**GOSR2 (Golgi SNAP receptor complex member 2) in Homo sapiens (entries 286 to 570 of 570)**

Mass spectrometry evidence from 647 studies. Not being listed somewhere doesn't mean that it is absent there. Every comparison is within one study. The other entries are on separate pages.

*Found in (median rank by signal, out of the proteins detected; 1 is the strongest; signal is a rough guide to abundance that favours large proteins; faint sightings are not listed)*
trophectoderm-like cells  rank 3900 of 8600 (1 study)
LS180 cells  rank 4400 of 11000 (1 study)
synovial membrane  rank 3500 of 7000 (1 study)
endothelial cells  rank 2800 of 4300 (1 study)
BE(2)-C cells  rank 3600 of 7400 (1 study)
bronchial epithelial cells  rank 3100 of 5500 (1 study)
HFFF-TERT fibroblasts  rank 3500 of 6900 (2 studies)
SK-N-SH cells (Homo sapiens with Severe acute respiratory syndrome coronavirus 2)  rank 2900 of 4600 (1 study)
EGI-1 cells  rank 3200 of 5800 (1 study)
BJ-5ta cells  rank 3400 of 6400 (1 study)
urothelial tumor cells  rank 2600 of 3700 (1 study)
HFFF-TERT fibroblasts (Homo sapiens with Vaccinia virus)  rank 3600 of 6900 (2 studies, 3500 to 3700)
OCI-Ly1 cells  rank 3800 of 7900 (1 study)
PNT1A cells  rank 3100 of 5300 (1 study)
placenta barrier model  rank 3600 of 7000 (1 study)
acute myeloid leukemia cells  rank 2800 of 4300 (1 study)
medulloblastoma tumor  rank 3900 of 8300 (1 study)
LX-2 cells  rank 3700 of 7300 (2 studies, 2500 to 4900)
22Rv1 cells  rank 3300 of 5800 (2 studies, 2400 to 4200)
iPSC-derived neurons  rank 3600 of 6900 (5 studies, 2900 to 3900)
leukemic stem/progenitor cells  rank 3900 of 7800 (1 study)
HEK293 cells  rank 3700 of 7100 (14 studies, middle half 2700 to 4100)
low-grade serous ovarian carcinoma cell lines  rank 3200 of 5500 (1 study)
BT-549 cells  rank 3700 of 7000 (1 study)
myocardium  rank 3400 of 6000 (1 study)
medulloblastoma  rank 3800 of 7700 (2 studies, 3800 to 3900)
SW1990 cells  rank 3700 of 7000 (1 study)
PSN1 cells  rank 4200 of 8900 (1 study)
SK-MEL-2 cells  rank 3600 of 6600 (1 study)
Calu-3 cells (Homo sapiens with Severe acute respiratory syndrome coronavirus 2)  rank 3800 of 7400 (3 studies, 2500 to 4400)
MV4-11 cells  rank 3800 of 7400 (3 studies, 2200 to 4500)
MM.1S cells  rank 3700 of 6800 (3 studies, 3700 to 4600)
A549 cells (Homo sapiens with Severe acute respiratory syndrome coronavirus 2)  rank 3400 of 6000 (2 studies, 3000 to 3900)
SCaBER cells  rank 3300 of 5400 (1 study)
MOLT-4 cells  rank 3300 of 5600 (2 studies, 3100 to 3500)
HT-29 cells  rank 4100 of 8300 (4 studies, 3200 to 4600)
MFM223 and MDA-MB-231 cells  rank 3700 of 6900 (1 study)
RPE1 cells  rank 3200 of 5100 (2 studies, 3100 to 3200)
differentiated neural progenitor cells  rank 3400 of 5900 (1 study)
MUTZ-3 cells  rank 2900 of 4200 (1 study)
MDA-MB-231 cells  rank 3400 of 5900 (12 studies, middle half 2500 to 3900)
T cells  rank 3200 of 5100 (1 study)
intestinal organoid monolayers (Homo sapiens with microbial community)  rank 3600 of 6300 (1 study)
colon  rank 3000 of 4400 (1 study)
KMS-34 cells  rank 3100 of 4700 (1 study)
kidney  rank 3600 of 6400 (1 study)
pancreatic cancer cells  rank 3800 of 7000 (2 studies, 3300 to 4300)
UM-UC-3 cells  rank 3300 of 5200 (1 study)
MD55A3 cells  rank 4000 of 7700 (1 study)
A431 cells  rank 4100 of 7900 (3 studies, 3100 to 4400)
A549 cells  rank 3900 of 7200 (15 studies, middle half 3100 to 4200)
A549 cells (Homo sapiens with Influenza A virus)  rank 4200 of 8600 (3 studies, 2600 to 5000)
colon goblet cells  rank 3800 of 6800 (1 study)
JJN-3 cells  rank 4200 of 8400 (1 study)
ARPE-19 cells  rank 3700 of 6600 (2 studies, 3200 to 4300)
K562 cells  rank 3900 of 7100 (10 studies, middle half 2800 to 4400)
THP-1 cells  rank 3700 of 6400 (3 studies, 2600 to 4100)
COR-L24 cells  rank 4300 of 8500 (1 study)
MCF10A cells  rank 4000 of 7300 (4 studies, 3200 to 4700)
HPNE cells  rank 3300 of 4900 (1 study)
brain  rank 3700 of 6300 (1 study)
transplanted colon organoids  rank 3200 of 4700 (1 study)
VL-17A cells  rank 3700 of 6100 (1 study)
KURAMOCHI cells  rank 3300 of 5100 (1 study)
Hs 578T cells  rank 3600 of 5800 (1 study)
iPSC-derived cardiac cells  rank 3900 of 6800 (1 study)
ERα-CALUX cells  rank 3300 of 4700 (1 study)
T-ALL cells  rank 4100 of 7500 (1 study)
pancreatic islets  rank 3300 of 4700 (1 study)
peripheral blood leukemia cells  rank 3600 of 5600 (3 studies, 3400 to 3700)
MIA PaCa-2 cells  rank 3900 of 6500 (4 studies, 3500 to 4700)
RC-K8 cells  rank 4300 of 7800 (1 study)
Ishikawa cells  rank 4000 of 6800 (1 study)
prefrontal cortex  rank 4500 of 8500 (1 study)
SNU-C5 cells (Homo sapiens with Escherichia coli)  rank 4600 of 9100 (1 study)
stem cell-derived cerebral organoids  rank 3600 of 5600 (1 study)
kidney tubulointerstitium  rank 4000 of 6800 (1 study)
mobilized peripheral blood CD34+ cells  rank 4400 of 8300 (1 study)
SNU-C5 cells  rank 4300 of 8000 (1 study)
bronchial epithelial cells (Homo sapiens with Severe acute respiratory syndrome coronavirus 2)  rank 3600 of 5400 (1 study)
SNU-423 cells  rank 4000 of 6600 (1 study)
AMO-1 cells  rank 3600 of 5300 (1 study)
exocrine pancreas parenchyma  rank 3800 of 5900 (1 study)
pluripotent stem cells  rank 3700 of 5600 (1 study)
exocrine pancreas  rank 3800 of 5800 (2 studies, 3200 to 4300)
TIG-3 cells  rank 4000 of 6700 (1 study)
QBI-293 cells  rank 4100 of 7000 (1 study)
N/TERT-1 keratinocytes  rank 4100 of 6900 (1 study)
renal proximal tubular epithelial cells  rank 4400 of 7500 (1 study)
NALM-6 cells  rank 4500 of 8100 (1 study)
cultured cancer cells  rank 4600 of 8300 (1 study)
DKFZ-BT66 cells  rank 3800 of 5700 (1 study)
Flp-In 293 cells  rank 4400 of 7700 (1 study)
pelvis  rank 3800 of 5400 (1 study)
urothelial cells (Homo sapiens with BK polyomavirus)  rank 4400 of 7500 (1 study)
renal proximal tubular epithelial cells (Homo sapiens with BK polyomavirus)  rank 4400 of 7500 (1 study)
glioblastoma cells  rank 4300 of 7200 (3 studies, 4200 to 6100)
urothelial cells  rank 4400 of 7500 (1 study)
iPSC-derived dopaminergic neurons  rank 4800 of 8800 (1 study)
HCT-15 cells  rank 3900 of 5900 (2 studies, 3800 to 4100)
lymphoma cell lines  rank 4900 of 9100 (1 study)
HEK293 Flp-In cells  rank 4700 of 8400 (1 study)
embryonic stem cells  rank 5000 of 9300 (2 studies, 3800 to 6100)
MDA-MB-468 cells  rank 4800 of 8800 (2 studies, 4400 to 5300)
intestinal epithelial cell monolayers  rank 3800 of 5500 (1 study)
A375 cells  rank 4000 of 6100 (6 studies, 2600 to 5900)
KYSE-270 cells  rank 4700 of 8300 (1 study)
RKO cells  rank 4400 of 7100 (4 studies, 3900 to 4900)
DKFZ-BT40 cells  rank 3900 of 5600 (1 study)
293T cells (Homo sapiens with Severe acute respiratory syndrome coronavirus 2)  rank 4500 of 7600 (1 study)
HFFF-TERT fibroblasts (Homo sapiens with human cytomegalovirus)  rank 4000 of 5800 (1 study)
GAMG cells  rank 4400 of 7000 (2 studies, 4200 to 4700)
293T cells  rank 4600 of 7600 (1 study)
breast tumor  rank 4400 of 6700 (1 study)
CD34+ hematopoietic stem/progenitor cells  rank 4500 of 7000 (1 study)
A673 cells  rank 4300 of 6300 (1 study)
ovarian clear cell carcinoma cells  rank 4300 of 6100 (1 study)
SaOS-2 cells  rank 4600 of 7000 (1 study)
foreskin fibroblasts  rank 4700 of 7200 (1 study)
jejunal enteroids  rank 4500 of 6700 (1 study)
enteroids  rank 4400 of 6300 (1 study)
cultured breast cell line  rank 4600 of 6900 (1 study)
A2780 cells  rank 4800 of 7300 (1 study)
hippocampal graft (Homo sapiens with Mus musculus)  rank 4900 of 7600 (1 study)
HaCaT cells (Homo sapiens with Human alphaherpesvirus 1)  rank 4500 of 6600 (1 study)
HFFF2 cells  rank 4600 of 6700 (1 study)
microglia  rank 4800 of 7200 (1 study)
A549-hACE2 cells  rank 4600 of 6700 (1 study)
iPSC-derived neural cells  rank 5200 of 8300 (1 study)
GSC456 glioblastoma stem cells  rank 4800 of 7000 (1 study)
iPSC-derived retinal pigment epithelium  rank 4900 of 7600 (1 study)
LPS141 cells  rank 4600 of 6600 (1 study)
A549-hACE2 cells (Homo sapiens with Severe acute respiratory syndrome coronavirus 2)  rank 4700 of 6700 (1 study)
HFFF2 cells (Homo sapiens with Human betaherpesvirus 5)  rank 4700 of 6800 (1 study)
pancreatic tumor  rank 5000 of 7600 (1 study)
liver metastasis  rank 4800 of 7000 (1 study)
OPM-2 cells  rank 5200 of 8100 (1 study)
1BR3-hTERT cells  rank 5100 of 7400 (1 study)
iPSC-derived neuronal cells  rank 5300 of 7600 (1 study)
MAST109 cells  rank 5700 of 8700 (1 study)
LP-1 cells  rank 5500 of 8100 (1 study)
embryoid bodies  rank 6100 of 9500 (1 study)
kidney tubular epithelial cells  rank 6000 of 9200 (1 study)
Mast97 cells  rank 5900 of 8700 (1 study)

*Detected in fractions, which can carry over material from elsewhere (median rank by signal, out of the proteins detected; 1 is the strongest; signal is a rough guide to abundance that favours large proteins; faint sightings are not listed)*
SK-N-AS cells, plasma membrane  rank 340 of 4400 (1 study)
NB-EBC1 cells, plasma membrane  rank 380 of 5000 (1 study)
NLF cells, plasma membrane  rank 390 of 4300 (1 study)
SH-SY5Y cells, plasma membrane  rank 420 of 4600 (1 study)
NGP cells, plasma membrane  rank 510 of 5500 (1 study)
Kelly cells, plasma membrane  rank 430 of 3400 (1 study)
rhabdomyosarcoma cells, membranes  rank 490 of 4500 (1 study)
SHEP21N cells, membranes  rank 430 of 3200 (1 study)
NBL-S cells, plasma membrane  rank 530 of 4800 (1 study)
SK-N-BE(2)-C cells, plasma membrane  rank 550 of 4900 (1 study)
Caco-2 cells, membranes  rank 460 of 2600 (1 study)
A549 cells, early endosomes (Homo sapiens with Influenza A virus)  rank 800 of 7400 (1 study)
ARPE-19 cells, early endosomes  rank 550 of 2600 (1 study)
PNT2 cells, membranes  rank 600 of 3000 (1 study)
MRC-5 cells, membranes  rank 600 of 2800 (1 study)
glioblastoma cells, mitochondria-associated membranes  rank 980 of 7500 (1 study)
neuroblastoma xenograft, plasma membrane  rank 750 of 4300 (1 study)
myoblasts, membranes  rank 660 of 3000 (1 study)
ARPE-19 cells, late endosomes  rank 600 of 2400 (1 study)
IMR-5 cells, plasma membrane  rank 850 of 4500 (1 study)
lung adenocarcinoma cell lines, membranes  rank 630 of 2200 (1 study)
ascites, extracellular vesicles  rank 760 of 2900 (1 study)
fibroblasts, organelles  rank 1200 of 6700 (1 study)
fibroblasts, organelles (Homo sapiens with Murine respirovirus)  rank 1200 of 6700 (1 study)
HCT116 cells, nucleus  rank 1100 of 4700 (1 study)
IMR-90 cells, insoluble fraction  rank 1500 of 7300 (1 study)
foreskin fibroblasts, cytoplasm  rank 1700 of 5900 (1 study)

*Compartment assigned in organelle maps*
endoplasmic reticulum  MRC-5 cells, fibroblasts

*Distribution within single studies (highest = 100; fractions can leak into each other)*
SET-2 cells 100, UT-7 cells 91, PL-21 cells 32, SIG-M5 cells 31, down to HL-60 cells 8
NALM-16 cells 100, CCRF-SB cells 62, COG-LL-356h cells 55, P30-OHKUBO cells 51, down to 380 cells 16
SU.86.86 cells 100, TT cells 69, COR-L24 cells 44, KYSE-270 cells 30
Caco-2 cells membranes 100, PNT2 cells membranes 75, SK-BR-3 cells membranes 5
HUVEC 100, iPSC-derived endothelial cells 53, induced pluripotent stem cells 15
SK-N-AS cells 100, Jurkat cells 51, HEK293T cells 47, CAL-33 cells 45
SNU-387 cells 100, Hep3B cells 78, HuH-6 cells 73, HLE cells 70, down to PH5CH hepatocytes 39
SK-MEL-2 cells 100, LPS141 cells 94, K562 cells 85, MCF7 cells 79, down to A431 cells 25
SNU-387 cells 100, Hep3B cells 79, Huh-6 cells 74, HLE cells 70, down to PH5CM-LTb1 cells 38
SK-OV-3 cells 100, JHOC-5 cells 79, CaOV3 cells 73, OVSAHO cells 55, down to ES-2 cells 33
fractions of HEK293T cells: REEP5-positive ER membrane vesicles 100, microsomes 25, whole 7
fractions of HEK293T cells: SEC61b-positive ER membrane vesicles 100, microsomes 34, whole 10

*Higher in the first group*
osteogenic induction for 14 days vs growth medium (day 0), control shRNA cells — human ASC/TERT1 adipose-derived mesenchymal stem cells carrying a control shRNA vector — 1.8x (n=3)
EBV infection (2 days) vs uninfected — primary B cells isolated from human peripheral blood and cultured — 1.4x (n=3)
EBV infection (4 days) vs uninfected — primary B cells isolated from human peripheral blood and cultured — 1.6x (n=3)
EBV infection (7 days) vs uninfected — primary B cells isolated from human peripheral blood and cultured — 1.6x (n=3)
EBV infection (14 days) vs uninfected — primary B cells isolated from human peripheral blood and cultured — 1.7x (n=3)
EBV infection (28 days) vs uninfected — primary B cells isolated from human peripheral blood and cultured — 2x (n=3)
triple-negative breast tumor vs matched adjacent non-tumor tissue — surgically resected breast tissue from patients with triple-negative breast cancer — 1.8x (n=9)
TNFa-mix vs untreated — human Caco-2 cells — 2.6x (n=6)
interferon gamma (600 ng/ml, 48 h) vs DMSO vehicle control — colorectal cancer patient-derived organoid cells expanded in culture — 1.6x (n=3)
p62 knockdown vs control shRNA — cultured human cancer cells carrying mutant p53 R273H — 1.6x (n=2)
p53 and p62 double knockdown vs control shRNA — cultured human cancer cells carrying mutant p53 R273H — 1.5x (n=2)
NAA30 knockout vs wild type — human HAP1 cells — quantified only in NAA30 KO (n=4)
BRG1 knockout after 8 months vs early time point — human HCT116 colorectal cancer cells — 1.4x (n=2)
auranofin vs untreated control — human HCT116 colorectal carcinoma cells — 1.7x (n=3)
auxin-induced UPF1 depletion (12 h) vs DMSO — human HCT116 cells with auxin-inducible degron-tagged UPF1 — 1.5x (n=3)
auxin-induced UPF1 depletion (15 h) vs DMSO — human HCT116 cells with auxin-inducible degron-tagged UPF1 — 1.8x (n=5)
auxin-induced UPF1 depletion (18 h) vs DMSO — human HCT116 cells with auxin-inducible degron-tagged UPF1 — 1.9x (n=5)
auxin-induced UPF1 depletion (24 h) vs DMSO — human HCT116 cells with auxin-inducible degron-tagged UPF1 — 2.2x (n=4)
cycloheximide (100 µg/ml, 24 h) vs DMSO — human HEK293 cells — 1.3x (n=3)
CC-885 (1 µM, 24 h) vs DMSO — human HEK293 cells — 1.3x (n=3)
chronic heat stress 39 °C for 4 days vs 37 °C, Hsp90α knockout — human HEK293T cells — 1.6x (n=3)
MG132 vs DMSO in cysteine-free medium — human HEK293T cells — 1.8x (n=4)
elesclomol with CuCl2 vs vehicle (DMSO) — human HT-1080 fibrosarcoma cells — 1.7x (n=3)
PSTK knockout vs wild type — human HT-1080 cells — 2x (n=5)
50 µM mitragynine (24 h) vs DMSO vehicle — human HT-29 colorectal adenocarcinoma cells — 2.1x (n=5)
Inflachromene (5 days) vs untreated — proliferative early-passage human IMR90 lung fibroblasts — 1.6x (n=3)
iPSC-derived endothelial cells (day 21) vs undifferentiated iPSCs — human iPSC-derived endothelial cells vs human induced pluripotent stem cells — 3.1x (n=3)
day 17 of differentiation vs day 0 — human induced pluripotent stem cells differentiated into keratinocytes in culture — 1.8x (n=5)
day 4 of differentiation vs day 0 iPSCs — human Ff-I01 iPSCs differentiated into hepatocyte-like cells in 2D culture — 1.8x (n=2)
day 7 of differentiation vs day 0 iPSCs — human Ff-I01 iPSCs differentiated into hepatocyte-like cells in 2D culture — 2.5x (n=3)
day 9 of differentiation vs day 0 iPSCs — human Ff-I01 iPSCs differentiated into hepatocyte-like cells in 2D culture — 2.3x (n=3)
day 11 of differentiation vs day 0 iPSCs — human Ff-I01 iPSCs differentiated into hepatocyte-like cells in 2D culture — 2.3x (n=3); this study has 3 more such comparisons
apical-out suspension culture vs Matrigel culture, both in differentiation medium for 6 days — human jejunal enteroids derived from adult stem cells — 2.7x (n=4)
PMA vs untreated, in SNORD98-inactivated cells — human K562 cells with SNORD98 gene inactivated — 1.8x (n=4)
ATP6V1E1 knockdown vs non-targeting control — lysosomes isolated by Lyso-IP from human K562 CRISPRi cells (total lysosomal extract) — 2.1x (n=3)
hepatocellular carcinoma vs intrahepatic cholangiocarcinoma on normal liver — fresh-frozen tumour tissue from patients with liver or bile duct cancers — 1.9x (n=6)
IGF1 supplementation vs none, day 3 of differentiation — primary human myotubes differentiated in culture from skeletal muscle myoblasts in serum-free medium — 1.6x (n=4)
CDS2 knockout vs control sgRNA — human NCI-H2030 lung cancer cells — 1.5x (n=4)
doxycycline-induced CDS2 knockout vs DMSO vehicle — human OMM2.5 uveal melanoma cells expressing Cas9 with a doxycycline-inducible CDS2 sgRNA — 1.6x (n=3)
JWJ-01-306 (5 days) vs DMSO — human pancreatic ductal adenocarcinoma cells — 2.2x (n=3)
sotorasib plus JWJ-01-306 vs sotorasib alone (5 days) — human pancreatic ductal adenocarcinoma cells — 1.8x (n=3)
PC3 prostate cancer cells vs benign RWPE-1 cells, both in MEM — human PC3 prostate cancer cells vs human RWPE-1 benign prostate epithelial cells — 2.1x (n=3)
palbociclib 6 days vs 2 days — human RPE1 cells arrested in G1 with palbociclib — 1.4x (n=3)
differentiated vs undifferentiated, wild type — human SH-SY5Y neuroblastoma cells — 1.5x (n=3)
differentiation for 10 days vs undifferentiated, wild type — human SH-SY5Y neuroblastoma cells — 1.5x (n=3)
10-fold excess cysteine vs complete medium (24 h) — human SKBR3 cells — 1.6x (n=3)
500 nM decitabine vs untreated — human SKOV3-IP1 ovarian cancer cells — 1.5x (n=3)
prostratin vs untreated — human U1 promonocytic cells latently infected with HIV-1 — 1.6x (n=3)
DON vs untreated — human U1 promonocytic cells latently infected with HIV-1 — 1.3x (n=3)
DON plus prostratin vs untreated — human U1 promonocytic cells latently infected with HIV-1 — 1.4x (n=3)
CPSF6 knockdown vs non-silencing control, both at 37 °C — human U-2 OS osteosarcoma cells — 3.4x (n=4)
CPSF6 knockdown vs non-silencing control, both at 32 °C — human U-2 OS osteosarcoma cells — 4.9x (n=4)
CPSF6 knockdown vs non-silencing control, both at 39 °C — human U-2 OS osteosarcoma cells — 3.1x (n=4)
1 nM R1881 for 28 h vs DMSO — human VCaP prostate cancer cells after 2 days in hormone-deprived medium — 1.8x (n=3)

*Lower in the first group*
22Rv1 prostate cancer cells vs benign RWPE-1 cells, both in MEM — human 22Rv1 prostate cancer cells vs human RWPE-1 benign prostate epithelial cells — 2.1x (n=3)
PR8 virus with NS1 F103/M106 infection vs mock — human A549 cells — 1.6x (n=6)
3D culture vs 2D culture — human C3A hepatocellular carcinoma cells — 1.7x (n=3)
Barrett's esophagus vs normal esophagus — esophageal biopsies from humans — 3.4x (n=5)
p53 signature vs FOXJ1-negative epithelium — laser-microdissected epithelial cells from human fallopian tube lesions and high-grade serous carcinoma — 1.8x (n=5)
MRPS27 knockout vs wild type — human HEK293 cells — quantified only in wild-type (n=4)
HNF4A DNA-binding domain deletion vs wild type, at day 9 — hepatic progenitor cells (day 9 of differentiation) derived from human embryonic stem cells — 1.8x (n=4)
miR-940 overexpression vs control pre-miR transfection — human HT-1080 fibrosarcoma cells — 2.3x (n=4)
day 2 vs day 0 of neuronal differentiation — H9 human embryonic stem cells differentiating into induced neurons by NGN2 induction — 1.3x (n=2)
iPSC 201B7 vs parental dermal fibroblasts — human induced pluripotent stem cells 201B7 vs human dermal fibroblasts HDF1388 in culture — 1.7x (n=3)
lesional vs non-lesional skin of psoriasis patients — laser-microdissected inner epidermis (excluding stratum corneum) of human skin biopsies — 2.2x (n=8)
day 60 vs day 5 of maturation, wild type — human iPSC-derived cardiomyocytes — 3.4x (n=3)
day 1 vs day 0 of doxycycline-induced NGN3 differentiation — human NGN3-inducible iPSC-derived neurons (NGN3m line) differentiated in culture — quantified only in Day 0 (n=3)
chronic BRAF-inhibitor resistant vs parental, both DMSO-treated — human K029A melanoma cells — 1.4x (n=3)
STARD7 shRNA knockdown vs control shRNA — human MCF7 breast cancer cells — 1.5x (n=3)
long-term estrogen-deprived (LTED) vs parental, both serum-starved and unstimulated — human MCF7 breast cancer cells — 1.6x (n=3)
acinar cell carcinoma vs normal — formalin-fixed paraffin-embedded pancreas tissue from people — 1.9x (n=9)
pancreatoblastoma vs normal — formalin-fixed paraffin-embedded pancreas tissue from people — 2.3x (n=9)
pancreatic ductal adenocarcinoma vs normal — formalin-fixed paraffin-embedded pancreas tissue from people — 2x (n=9)
signet ring carcinoma cells vs non-cancerous epithelial cells — laser-microdissected cells from formalin-fixed prostate tissue of a patient with signet ring cell carcinoma — 1.9x (n=3)
2% DMSO vs N2B27 medium without DMSO — human naive pluripotent stem cells differentiated in 2D culture toward trophectoderm — 1.8x
32 °C vs 37 °C in non-silencing control cells — human U-2 OS osteosarcoma cells — 1.9x (n=4)

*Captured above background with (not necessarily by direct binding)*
mEGFP-STXBP5 VAMP-like domain pull-down vs mEGFP alone — GFP-nanobody pull-downs from human endothelial cells expressing mEGFP-tagged proteins — 17x (n=3)
CD47 pull-down vs control vector — anti-HA pull-downs from human glioblastoma cells — 2.9x (n=3)
TMEM192-3xHA vs TMEM192-2xFLAG IP, in parental cells — lysosome immunoprecipitations from human 293T cells expressing tagged TMEM192 — 3.5x (n=4)
TMEM192-3xHA vs TMEM192-2xFLAG IP, in TECPR2 mutant cells — lysosome immunoprecipitations from human 293T cells expressing tagged TMEM192 — 4.2x (n=4)
FAM134B BiCAP pull-down vs control vector pull-down — anti-GFP BiCAP pull-downs from human HEK293T cells co-expressing V1 and V2 constructs — quantified only in FAM134B (n=3)
FAM134B BiCAP pull-down vs control vector pull-down, both with Torin 1 — anti-GFP BiCAP pull-downs from human HEK293T cells co-expressing V1 and V2 constructs — quantified only in FAM134B Torin (n=3)
GFP-TSPN6 pull-down vs GFP alone — anti-GFP pull-downs from human MCF-7 cells overexpressing GFP-tagged proteins vs anti-GFP pull-downs from human MCF-7 cells overexpressing GFP — quantified only in GFP-TSPN6 (n=4)
673A-Ald probe pull-down vs DMSO no-probe control — streptavidin pull-downs from human cells with doxycycline-induced NRAS Q61R expression after 14 days of senescence induction — quantified only in 673A-Ald probe (n=4)
NS2A BioID vs negative control — BioID proximity-labelled proteins from human T-REx HEK293 cells — 7.7x (n=3)
NS4A BioID vs negative control — BioID proximity-labelled proteins from human T-REx HEK293 cells — 31x (n=4)
NS4B BioID vs negative control — BioID proximity-labelled proteins from human T-REx HEK293 cells — 8.9x (n=4)
Rab3b-APEX2 pull-down vs NES-APEX2 pull-down — streptavidin pull-downs of biotinylated proteins from human umbilical vein endothelial cells (HUVEC) — 2.8x (n=3)

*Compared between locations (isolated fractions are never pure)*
late vs early endosomes, infected without amphotericin B — Homo sapiens A549 cells — 5.2x lower (n=3)
cancer-associated fibroblasts vs cancer cell lines — Homo sapiens — 1.5x higher (n=3)
membrane/organelle fraction vs cytosol, resting cells — Homo sapiens CD4+ T cells — 2.4x higher (n=3)
isolated cerebral vessels vs bulk cortical tissue — cortical brain tissue of healthy adult humans — 5.6x higher (n=4)
foreskin fibroblasts vs H9 embryonic stem cells — Homo sapiens — 1.5x higher (n=3)
foreskin fibroblasts vs HS980 embryonic stem cells — Homo sapiens — 1.4x higher (n=3)
nuclear vs cytoplasmic fraction, mock-infected — Homo sapiens foreskin fibroblasts — 2.3x lower (n=3)
microsomes vs cell lysate — human HEK293T cells expressing cleavable epitope-tagged SEC61b — 2.9x higher (n=3)
HUVECs vs iPSCs — Homo sapiens — 5.4x higher (n=3)
hiPS cells vs HEK293 cells, both carrying inducible KRAB-dCas9 — Homo sapiens — 32x higher (n=3)
hSYN1::dTomato+ neurons vs SOX2::EGFP+ progenitors at day 40 — Homo sapiens — 1.5x higher (n=3)
skull vs pelvis — Homo sapiens — 1.8x lower (n=15)

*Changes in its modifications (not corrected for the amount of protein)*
K159 ubiquitination (GlyGly-Lys) (O14653): SARS-CoV-2 infection (24 h) vs mock — human A549-ACE2 cells — 3.1x higher (n=4)